# pxn-2 Peroxidasin homolog pxn-2 in Caenorhabditis elegans

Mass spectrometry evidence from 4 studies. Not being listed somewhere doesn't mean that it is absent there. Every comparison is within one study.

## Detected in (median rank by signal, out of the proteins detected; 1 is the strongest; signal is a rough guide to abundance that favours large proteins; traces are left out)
• L4 larva	#2600 of 6000 (1 study)
• young adult	#2500 of 4900 (1 study)
• whole animal	#3200 of 6000 (1 study)
• whole body	#3000 of 5300 (1 study)

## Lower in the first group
• day 6 vs day 0, wild type — insoluble protein aggregates from Caenorhabditis elegans — quantified only in wt D0 (n=3)